# 40S ribosomal protein S12 (rps12), Salmo salar [B5DGG8]

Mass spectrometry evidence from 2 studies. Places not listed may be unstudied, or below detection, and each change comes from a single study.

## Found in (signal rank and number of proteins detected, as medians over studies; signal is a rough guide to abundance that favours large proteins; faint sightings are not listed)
- pituitary gland | no. 460 of 9400 (1 study)
- skin mucus | no. 180 of 860 (1 study)
- cerebellum | no. 840 of 9300 (1 study)
- telencephalon | no. 880 of 9700 (1 study)
- optic tectum | no. 990 of 9400 (1 study)
- medulla oblongata | no. 1600 of 9100 (1 study)